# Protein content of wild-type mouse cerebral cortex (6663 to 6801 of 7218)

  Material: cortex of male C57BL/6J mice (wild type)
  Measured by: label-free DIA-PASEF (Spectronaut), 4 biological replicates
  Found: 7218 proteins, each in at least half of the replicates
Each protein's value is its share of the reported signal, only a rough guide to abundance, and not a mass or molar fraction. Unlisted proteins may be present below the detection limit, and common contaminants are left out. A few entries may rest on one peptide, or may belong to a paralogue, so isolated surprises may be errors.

{"Gene": "Echdc3", "Protein id": "Q9D7J9", "Protein name": "Enoyl-CoA hydratase domain-containing protein 3, mitochondrial", "Abundance (ppm)": 7.7, "Seen in": "3/4"}
{"Gene": "Yrdc", "Protein id": "Q3U5F4", "Protein name": "Threonylcarbamoyl-AMP synthase", "Abundance (ppm)": 7.7, "Seen in": "2/4"}
{"Gene": "Brd7", "Protein id": "O88665", "Protein name": "Bromodomain-containing protein 7", "Abundance (ppm)": 7.7, "Seen in": "3/4"}
{"Gene": "Ccp110", "Protein id": "Q7TSH4", "Protein name": "Centriolar coiled-coil protein of 110 kDa", "Abundance (ppm)": 7.7, "Seen in": "4/4"}
{"Gene": "Tulp4", "Protein id": "Q9JIL5", "Protein name": "Tubby-related protein 4", "Abundance (ppm)": 7.7, "Seen in": "4/4"}
{"Gene": "Ubr5", "Protein id": "Q80TP3", "Protein name": "E3 ubiquitin-protein ligase UBR5", "Abundance (ppm)": 7.6, "Seen in": "4/4"}
{"Gene": "Atg4c", "Protein id": "Q811C2", "Protein name": "Cysteine protease ATG4C", "Abundance (ppm)": 7.6, "Seen in": "4/4"}
{"Gene": "Satb2", "Protein id": "Q8VI24", "Protein name": "DNA-binding protein SATB2", "Abundance (ppm)": 7.6, "Seen in": "4/4"}
{"Gene": "Golga4", "Protein id": "Q91VW5", "Protein name": "Golgin subfamily A member 4", "Abundance (ppm)": 7.6, "Seen in": "4/4"}
{"Gene": "Ptpro", "Protein id": "E9Q612", "Protein name": "Receptor-type tyrosine-protein phosphatase O", "Abundance (ppm)": 7.6, "Seen in": "4/4"}
{"Gene": "Rps6kb2", "Protein id": "Q9Z1M4", "Protein name": "Ribosomal protein S6 kinase beta-2", "Abundance (ppm)": 7.6, "Seen in": "4/4"}
{"Gene": "Ccnt1", "Protein id": "Q9QWV9", "Protein name": "Cyclin-T1", "Abundance (ppm)": 7.6, "Seen in": "4/4"}
{"Gene": "Sgsm2", "Protein id": "Q80U12", "Protein name": "Small G protein signaling modulator 2", "Abundance (ppm)": 7.6, "Seen in": "4/4"}
{"Gene": "Thoc2", "Protein id": "B1AZI6", "Protein name": "THO complex subunit 2", "Abundance (ppm)": 7.6, "Seen in": "4/4"}
{"Gene": "Q0VG49", "Protein id": "Q0VG49", "Protein name": "Uncharacterized protein C15orf61 homolog", "Abundance (ppm)": 7.5, "Seen in": "4/4"}
{"Gene": "Sec24a", "Protein id": "Q3U2P1", "Protein name": "Protein transport protein Sec24A", "Abundance (ppm)": 7.5, "Seen in": "4/4"}
{"Gene": "Mycbp", "Protein id": "Q9EQS3", "Protein name": "c-Myc-binding protein", "Abundance (ppm)": 7.5, "Seen in": "4/4"}
{"Gene": "Pom121", "Protein id": "Q8K3Z9", "Protein name": "Nuclear envelope pore membrane protein POM 121", "Abundance (ppm)": 7.5, "Seen in": "4/4"}
{"Gene": "Ap4b1", "Protein id": "Q9WV76", "Protein name": "AP-4 complex subunit beta-1", "Abundance (ppm)": 7.5, "Seen in": "3/4"}
{"Gene": "Phf14", "Protein id": "Q9D4H9", "Protein name": "PHD finger protein 14", "Abundance (ppm)": 7.5, "Seen in": "3/4"}
{"Gene": "Pop7", "Protein id": "Q9DCH2", "Protein name": "Ribonuclease P protein subunit p20", "Abundance (ppm)": 7.5, "Seen in": "3/4"}
{"Gene": "Rnaseh2a", "Protein id": "Q9CWY8", "Protein name": "Ribonuclease H2 subunit A", "Abundance (ppm)": 7.5, "Seen in": "4/4"}
{"Gene": "Fgd1", "Protein id": "P52734", "Protein name": "FYVE, RhoGEF and PH domain-containing protein 1", "Abundance (ppm)": 7.5, "Seen in": "3/4"}
{"Gene": "Pik3c2a", "Protein id": "Q61194", "Protein name": "Phosphatidylinositol 4-phosphate 3-kinase C2 domain-containing subunit alpha", "Abundance (ppm)": 7.4, "Seen in": "4/4"}
{"Gene": "Adat2", "Protein id": "Q6P6J0", "Protein name": "tRNA-specific adenosine deaminase 2", "Abundance (ppm)": 7.4, "Seen in": "4/4"}
{"Gene": "Lsp1", "Protein id": "P19973", "Protein name": "Lymphocyte-specific protein 1", "Abundance (ppm)": 7.4, "Seen in": "3/4"}
{"Gene": "Clstn2", "Protein id": "Q9ER65", "Protein name": "Calsyntenin-2", "Abundance (ppm)": 7.4, "Seen in": "3/4"}
{"Gene": "Clic5", "Protein id": "Q8BXK9", "Protein name": "Chloride intracellular channel protein 5", "Abundance (ppm)": 7.4, "Seen in": "2/4"}
{"Gene": "Vwf", "Protein id": "Q8CIZ8", "Protein name": "von Willebrand factor", "Abundance (ppm)": 7.4, "Seen in": "4/4"}
{"Gene": "Mia3", "Protein id": "J3KMH5", "Protein name": "Isoform of Q8BI84, Transport and Golgi organization protein 1 homolog", "Abundance (ppm)": 7.4, "Seen in": "2/4"}
{"Gene": "Chd8", "Protein id": "Q09XV5", "Protein name": "Chromodomain-helicase-DNA-binding protein 8", "Abundance (ppm)": 7.4, "Seen in": "4/4"}
{"Gene": "Mdn1", "Protein id": "A2ANY6", "Protein name": "Midasin", "Abundance (ppm)": 7.4, "Seen in": "4/4"}
{"Gene": "Ints4", "Protein id": "Q8CIM8", "Protein name": "Integrator complex subunit 4", "Abundance (ppm)": 7.4, "Seen in": "4/4"}
{"Gene": "Klhl5", "Protein id": "E9Q1L2", "Protein name": "Isoform of Q6PFE1, Kelch-like 5", "Abundance (ppm)": 7.4, "Seen in": "3/4"}
{"Gene": "Appbp2", "Protein id": "Q9DAX9", "Protein name": "Amyloid protein-binding protein 2", "Abundance (ppm)": 7.4, "Seen in": "4/4"}
{"Gene": "COA4", "Protein id": "Q8BT51", "Protein name": "Cytochrome c oxidase assembly factor 4 homolog, mitochondrial", "Abundance (ppm)": 7.4, "Seen in": "4/4"}
{"Gene": "Slc4a2", "Protein id": "P13808", "Protein name": "Anion exchange protein 2", "Abundance (ppm)": 7.3, "Seen in": "3/4"}
{"Gene": "Mtmr14", "Protein id": "Q8VEL2", "Protein name": "Phosphatidylinositol-3,5-bisphosphate 3-phosphatase MTMR14", "Abundance (ppm)": 7.3, "Seen in": "4/4"}
{"Gene": "Fam196a", "Protein id": "E9PZW7", "Protein name": "Isoform of Q3USH1, Family with sequence similarity 196, member A", "Abundance (ppm)": 7.3, "Seen in": "4/4"}
{"Gene": "Phc2", "Protein id": "Q9QWH1", "Protein name": "Polyhomeotic-like protein 2", "Abundance (ppm)": 7.3, "Seen in": "2/4"}
{"Gene": "Brd2", "Protein id": "Q7JJ13", "Protein name": "Bromodomain-containing protein 2", "Abundance (ppm)": 7.3, "Seen in": "4/4"}
{"Gene": "P4ha1", "Protein id": "Q60715", "Protein name": "Prolyl 4-hydroxylase subunit alpha-1", "Abundance (ppm)": 7.3, "Seen in": "4/4"}
{"Gene": "Tmed3", "Protein id": "Q78IS1", "Protein name": "Transmembrane emp24 domain-containing protein 3", "Abundance (ppm)": 7.3, "Seen in": "3/4"}
{"Gene": "Rnaset2a/Rnaset2b", "Protein id": "C0HKG5", "Protein name": "Ribonuclease T2-A", "Abundance (ppm)": 7.3, "Seen in": "3/4"}
{"Gene": "Rab40c", "Protein id": "Q8VHQ4", "Protein name": "Ras-related protein Rab-40C", "Abundance (ppm)": 7.3, "Seen in": "3/4"}
{"Gene": "Sart1", "Protein id": "Q9Z315", "Protein name": "U4/U6.U5 tri-snRNP-associated protein 1", "Abundance (ppm)": 7.3, "Seen in": "4/4"}
{"Gene": "Sipa1l3", "Protein id": "G3X9J0", "Protein name": "Signal-induced proliferation-associated 1-like protein 3", "Abundance (ppm)": 7.3, "Seen in": "4/4"}
{"Gene": "Prcc", "Protein id": "Q9EQC8", "Protein name": "Papillary Renal Cell carcinoma (Translocation-associated)", "Abundance (ppm)": 7.3, "Seen in": "3/4"}
{"Gene": "Stag1", "Protein id": "Q9D3E6", "Protein name": "Cohesin subunit SA-1", "Abundance (ppm)": 7.3, "Seen in": "2/4"}
{"Gene": "Taf6", "Protein id": "Q62311", "Protein name": "Transcription initiation factor TFIID subunit 6", "Abundance (ppm)": 7.3, "Seen in": "2/4"}
{"Gene": "Smim11", "Protein id": "Q99J19", "Protein name": "Small integral membrane protein 11", "Abundance (ppm)": 7.2, "Seen in": "4/4"}
{"Gene": "Plekhf1", "Protein id": "Q3TB82", "Protein name": "Pleckstrin homology domain-containing family F member 1", "Abundance (ppm)": 7.2, "Seen in": "4/4"}
{"Gene": "Adam17", "Protein id": "Q9Z0F8", "Protein name": "Disintegrin and metalloproteinase domain-containing protein 17", "Abundance (ppm)": 7.2, "Seen in": "4/4"}
{"Gene": "Txnrd3", "Protein id": "Q99MD6", "Protein name": "Thioredoxin reductase 3", "Abundance (ppm)": 7.2, "Seen in": "3/4"}
{"Gene": "Jmjd6", "Protein id": "Q9ERI5", "Protein name": "Bifunctional arginine demethylase and lysyl-hydroxylase JMJD6", "Abundance (ppm)": 7.2, "Seen in": "3/4"}
{"Gene": "Prkd1", "Protein id": "Q62101", "Protein name": "Serine/threonine-protein kinase D1", "Abundance (ppm)": 7.2, "Seen in": "2/4"}
{"Gene": "Mfhas1", "Protein id": "Q3V1N1", "Protein name": "Malignant fibrous histiocytoma-amplified sequence 1 homolog", "Abundance (ppm)": 7.2, "Seen in": "2/4"}
{"Gene": "Itih4", "Protein id": "A6X935", "Protein name": "Inter alpha-trypsin inhibitor, heavy chain 4", "Abundance (ppm)": 7.2, "Seen in": "2/4"}
{"Gene": "Dcp1a", "Protein id": "Q91YD3", "Protein name": "mRNA-decapping enzyme 1A", "Abundance (ppm)": 7.1, "Seen in": "4/4"}
{"Gene": "Grin3a", "Protein id": "A2AIR5", "Protein name": "Glutamate receptor ionotropic, NMDA 3A", "Abundance (ppm)": 7.1, "Seen in": "4/4"}
{"Gene": "Abcg4", "Protein id": "Q91WA9", "Protein name": "ATP-binding cassette subfamily G member 4", "Abundance (ppm)": 7.1, "Seen in": "3/4"}
{"Gene": "Ascc2", "Protein id": "Q91WR3", "Protein name": "Activating signal cointegrator 1 complex subunit 2", "Abundance (ppm)": 7.1, "Seen in": "4/4"}
{"Gene": "Lrrc14", "Protein id": "Q8VC16", "Protein name": "Leucine-rich repeat-containing protein 14", "Abundance (ppm)": 7.1, "Seen in": "4/4"}
{"Gene": "Pld1", "Protein id": "Q9Z280", "Protein name": "Phospholipase D1", "Abundance (ppm)": 7.1, "Seen in": "4/4"}
{"Gene": "Chsy3", "Protein id": "Q5DTK1", "Protein name": "Chondroitin sulfate synthase 3", "Abundance (ppm)": 7.1, "Seen in": "4/4"}
{"Gene": "Nup188", "Protein id": "Q6ZQH8", "Protein name": "Nucleoporin NUP188", "Abundance (ppm)": 7.1, "Seen in": "4/4"}
{"Gene": "Coch", "Protein id": "Q62507", "Protein name": "Cochlin", "Abundance (ppm)": 7.1, "Seen in": "3/4"}
{"Gene": "Trip4", "Protein id": "Q9QXN3", "Protein name": "Activating signal cointegrator 1", "Abundance (ppm)": 7.1, "Seen in": "2/4"}
{"Gene": "Impa2", "Protein id": "Q91UZ5", "Protein name": "Inositol monophosphatase 2", "Abundance (ppm)": 7.1, "Seen in": "3/4"}
{"Gene": "Stam2", "Protein id": "O88811", "Protein name": "Signal transducing adapter molecule 2", "Abundance (ppm)": 7.1, "Seen in": "4/4"}
{"Gene": "Rprd2", "Protein id": "Q6NXI6", "Protein name": "Regulation of nuclear pre-mRNA domain-containing protein 2", "Abundance (ppm)": 7.1, "Seen in": "4/4"}
{"Gene": "Usp6nl", "Protein id": "Q80XC3", "Protein name": "USP6 N-terminal-like protein", "Abundance (ppm)": 7.1, "Seen in": "3/4"}
{"Gene": "Q8BGC1", "Protein id": "Q8BGC1", "Protein name": "UPF0489 protein C5orf22 homolog", "Abundance (ppm)": 7.1, "Seen in": "4/4"}
{"Gene": "Fam193a", "Protein id": "Q8CGI1", "Protein name": "Protein FAM193A", "Abundance (ppm)": 7.1, "Seen in": "4/4"}
{"Gene": "Tnip1", "Protein id": "Q9WUU8", "Protein name": "TNFAIP3-interacting protein 1", "Abundance (ppm)": 7.1, "Seen in": "3/4"}
{"Gene": "Pml", "Protein id": "Q60953", "Protein name": "Protein PML", "Abundance (ppm)": 7.1, "Seen in": "3/4"}
{"Gene": "Ptpdc1", "Protein id": "Q6NZK8", "Protein name": "Protein tyrosine phosphatase domain-containing protein 1", "Abundance (ppm)": 7, "Seen in": "3/4"}
{"Gene": "Fndc3a", "Protein id": "Q8BX90", "Protein name": "Fibronectin type-III domain-containing protein 3A", "Abundance (ppm)": 7, "Seen in": "3/4"}
{"Gene": "Lhfpl3", "Protein id": "A0A0G2JGI3", "Protein name": "Isoform of Q9CTN8, LHFPL tetraspan subfamily member 3 protein", "Abundance (ppm)": 7, "Seen in": "2/4"}
{"Gene": "Tti1", "Protein id": "Q91V83", "Protein name": "TELO2-interacting protein 1 homolog", "Abundance (ppm)": 7, "Seen in": "3/4"}
{"Gene": "Cth", "Protein id": "Q8VCN5", "Protein name": "Cystathionine gamma-lyase", "Abundance (ppm)": 7, "Seen in": "4/4"}
{"Gene": "Ldhd", "Protein id": "Q7TNG8", "Protein name": "Probable D-lactate dehydrogenase, mitochondrial", "Abundance (ppm)": 7, "Seen in": "4/4"}
{"Gene": "Casp6", "Protein id": "O08738", "Protein name": "Caspase-6", "Abundance (ppm)": 7, "Seen in": "3/4"}
{"Gene": "Pomk", "Protein id": "Q3TUA9", "Protein name": "Protein O-mannose kinase", "Abundance (ppm)": 7, "Seen in": "4/4"}
{"Gene": "Kdm3b", "Protein id": "Q6ZPY7", "Protein name": "Lysine-specific demethylase 3B", "Abundance (ppm)": 7, "Seen in": "4/4"}
{"Gene": "Gigyf2", "Protein id": "Q6Y7W8", "Protein name": "GRB10-interacting GYF protein 2", "Abundance (ppm)": 7, "Seen in": "4/4"}
{"Gene": "Rtkn", "Protein id": "Q8C6B2", "Protein name": "Rhotekin", "Abundance (ppm)": 6.9, "Seen in": "4/4"}
{"Gene": "Trmt5", "Protein id": "Q9D0C4", "Protein name": "tRNA (guanine(37)-N(1))-methyltransferase", "Abundance (ppm)": 6.9, "Seen in": "4/4"}
{"Gene": "Lrrn1", "Protein id": "Q61809", "Protein name": "Leucine-rich repeat neuronal protein 1", "Abundance (ppm)": 6.9, "Seen in": "4/4"}
{"Gene": "Mrtfa", "Protein id": "Q8K4J6", "Protein name": "Myocardin-related transcription factor A", "Abundance (ppm)": 6.9, "Seen in": "4/4"}
{"Gene": "Dnal4", "Protein id": "Q9DCM4", "Protein name": "Dynein axonemal light chain 4", "Abundance (ppm)": 6.9, "Seen in": "4/4"}
{"Gene": "Dynlt1", "Protein id": "P51807", "Protein name": "Dynein light chain Tctex-type 1", "Abundance (ppm)": 6.9, "Seen in": "4/4"}
{"Gene": "Carmil3", "Protein id": "Q3UFQ8", "Protein name": "Capping protein, Arp2/3 and myosin-I linker protein 3", "Abundance (ppm)": 6.9, "Seen in": "4/4"}
{"Gene": "Ighm", "Protein id": "P01872", "Protein name": "Immunoglobulin heavy constant mu", "Abundance (ppm)": 6.8, "Seen in": "3/4"}
{"Gene": "Col12a1", "Protein id": "Q60847", "Protein name": "Collagen alpha-1(XII) chain", "Abundance (ppm)": 6.8, "Seen in": "3/4"}
{"Gene": "Psmg3", "Protein id": "Q9CZH3", "Protein name": "Proteasome assembly chaperone 3", "Abundance (ppm)": 6.8, "Seen in": "4/4"}
{"Gene": "Rpap1", "Protein id": "Q80TE0", "Protein name": "RNA polymerase II-associated protein 1", "Abundance (ppm)": 6.8, "Seen in": "4/4"}
{"Gene": "Dusp19", "Protein id": "Q99N12", "Protein name": "Isoform of Q8K4T5, Dual specificity phosphatase 19", "Abundance (ppm)": 6.8, "Seen in": "4/4"}
{"Gene": "Tbc1d20", "Protein id": "Q9D9I4", "Protein name": "TBC1 domain family member 20", "Abundance (ppm)": 6.8, "Seen in": "3/4"}
{"Gene": "Zhx3", "Protein id": "Q8C0Q2", "Protein name": "Zinc fingers and homeoboxes protein 3", "Abundance (ppm)": 6.8, "Seen in": "3/4"}
{"Gene": "Lrrc58", "Protein id": "Q3UGP9", "Protein name": "Leucine-rich repeat-containing protein 58", "Abundance (ppm)": 6.8, "Seen in": "4/4"}
{"Gene": "Nol8", "Protein id": "Q3UHX0", "Protein name": "Nucleolar protein 8", "Abundance (ppm)": 6.8, "Seen in": "3/4"}
{"Gene": "Slc9a3", "Protein id": "A0A286YD40", "Protein name": "Isoform of G3X939, Sodium/hydrogen exchanger", "Abundance (ppm)": 6.8, "Seen in": "2/4"}
{"Gene": "Pdpn", "Protein id": "Q62011", "Protein name": "Podoplanin", "Abundance (ppm)": 6.8, "Seen in": "4/4"}
{"Gene": "Fig4", "Protein id": "Q91WF7", "Protein name": "Polyphosphoinositide phosphatase", "Abundance (ppm)": 6.7, "Seen in": "4/4"}
{"Gene": "Desi1", "Protein id": "Q9CQT7", "Protein name": "Desumoylating isopeptidase 1", "Abundance (ppm)": 6.7, "Seen in": "4/4"}
{"Gene": "Ipo8", "Protein id": "Q7TMY7", "Protein name": "Importin-8", "Abundance (ppm)": 6.7, "Seen in": "4/4"}
{"Gene": "Tmem115", "Protein id": "Q9WUH1", "Protein name": "Transmembrane protein 115", "Abundance (ppm)": 6.7, "Seen in": "4/4"}
{"Gene": "Paf1", "Protein id": "Q8K2T8", "Protein name": "RNA polymerase II-associated factor 1 homolog", "Abundance (ppm)": 6.7, "Seen in": "4/4"}
{"Gene": "Lurap1", "Protein id": "Q9D6I9", "Protein name": "Leucine rich adaptor protein 1", "Abundance (ppm)": 6.7, "Seen in": "4/4"}
{"Gene": "Cnn1", "Protein id": "Q08091", "Protein name": "Calponin-1", "Abundance (ppm)": 6.7, "Seen in": "4/4"}
{"Gene": "Chd2", "Protein id": "E9PZM4", "Protein name": "Chromodomain-helicase-DNA-binding protein 2", "Abundance (ppm)": 6.7, "Seen in": "3/4"}
{"Gene": "Ubac2", "Protein id": "Q8R1K1", "Protein name": "Ubiquitin-associated domain-containing protein 2", "Abundance (ppm)": 6.7, "Seen in": "4/4"}
{"Gene": "Agt", "Protein id": "Q3UTR7", "Protein name": "Isoform of P11859, Angiotensinogen", "Abundance (ppm)": 6.7, "Seen in": "3/4"}
{"Gene": "Cwc22", "Protein id": "Q8C5N3", "Protein name": "Pre-mRNA-splicing factor CWC22 homolog", "Abundance (ppm)": 6.7, "Seen in": "4/4"}
{"Gene": "Zfyve19", "Protein id": "Q9DAZ9", "Protein name": "Abscission/NoCut checkpoint regulator", "Abundance (ppm)": 6.7, "Seen in": "4/4"}
{"Gene": "Hgsnat", "Protein id": "Q3UDW8", "Protein name": "Heparan-alpha-glucosaminide N-acetyltransferase", "Abundance (ppm)": 6.7, "Seen in": "2/4"}
{"Gene": "Orm1", "Protein id": "Q60590", "Protein name": "Alpha-1-acid glycoprotein 1", "Abundance (ppm)": 6.7, "Seen in": "4/4"}
{"Gene": "Slc29a1", "Protein id": "Q9JIM1", "Protein name": "Equilibrative nucleoside transporter 1", "Abundance (ppm)": 6.7, "Seen in": "3/4"}
{"Gene": "Rasd2", "Protein id": "P63032", "Protein name": "GTP-binding protein Rhes", "Abundance (ppm)": 6.6, "Seen in": "3/4"}
{"Gene": "Lrp4", "Protein id": "Q8VI56", "Protein name": "Low-density lipoprotein receptor-related protein 4", "Abundance (ppm)": 6.6, "Seen in": "4/4"}
{"Gene": "Gle1", "Protein id": "Q8R322", "Protein name": "mRNA export factor GLE1", "Abundance (ppm)": 6.6, "Seen in": "4/4"}
{"Gene": "Mtif3", "Protein id": "Q9CZD5", "Protein name": "Translation initiation factor IF-3, mitochondrial", "Abundance (ppm)": 6.6, "Seen in": "2/4"}
{"Gene": "Ssh3", "Protein id": "Q8K330", "Protein name": "Protein phosphatase Slingshot homolog 3", "Abundance (ppm)": 6.6, "Seen in": "3/4"}
{"Gene": "Tubgcp5", "Protein id": "Q8BKN5", "Protein name": "Gamma-tubulin complex component 5", "Abundance (ppm)": 6.6, "Seen in": "3/4"}
{"Gene": "Dnajc9", "Protein id": "Q91WN1", "Protein name": "DnaJ homolog subfamily C member 9", "Abundance (ppm)": 6.6, "Seen in": "4/4"}
{"Gene": "Cdk20", "Protein id": "Q9JHU3", "Protein name": "Cyclin-dependent kinase 20", "Abundance (ppm)": 6.6, "Seen in": "2/4"}
{"Gene": "Tmem87b", "Protein id": "Q8BKU8", "Protein name": "Transmembrane protein 87B", "Abundance (ppm)": 6.6, "Seen in": "4/4"}
{"Gene": "Cdh18", "Protein id": "E9Q9Q6", "Protein name": "Cadherin 18", "Abundance (ppm)": 6.5, "Seen in": "4/4"}
{"Gene": "Sirt4", "Protein id": "Q8R216", "Protein name": "NAD-dependent protein lipoamidase sirtuin-4, mitochondrial", "Abundance (ppm)": 6.5, "Seen in": "4/4"}
{"Gene": "Fzd3", "Protein id": "Q61086", "Protein name": "Frizzled-3", "Abundance (ppm)": 6.5, "Seen in": "4/4"}
{"Gene": "Arhgef10", "Protein id": "Q8C033", "Protein name": "Rho guanine nucleotide exchange factor 10", "Abundance (ppm)": 6.5, "Seen in": "4/4"}
{"Gene": "Ubxn2a", "Protein id": "Q99KJ0", "Protein name": "UBX domain-containing protein 2A", "Abundance (ppm)": 6.5, "Seen in": "4/4"}
{"Gene": "Dph7", "Protein id": "Q9CYU6", "Protein name": "Diphthine methyltransferase", "Abundance (ppm)": 6.5, "Seen in": "4/4"}
{"Gene": "Ugdh", "Protein id": "O70475", "Protein name": "UDP-glucose 6-dehydrogenase", "Abundance (ppm)": 6.5, "Seen in": "3/4"}
{"Gene": "Lpcat2", "Protein id": "Q8BYI6", "Protein name": "Lysophosphatidylcholine acyltransferase 2", "Abundance (ppm)": 6.5, "Seen in": "4/4"}
{"Gene": "Rpp30", "Protein id": "O88796", "Protein name": "Ribonuclease P protein subunit p30", "Abundance (ppm)": 6.4, "Seen in": "3/4"}
{"Gene": "Vwa5b2", "Protein id": "Q3UR50", "Protein name": "von Willebrand factor A domain-containing protein 5B2", "Abundance (ppm)": 6.4, "Seen in": "3/4"}
{"Gene": "Bola3", "Protein id": "Q8CEI1", "Protein name": "BolA-like protein 3", "Abundance (ppm)": 6.4, "Seen in": "3/4"}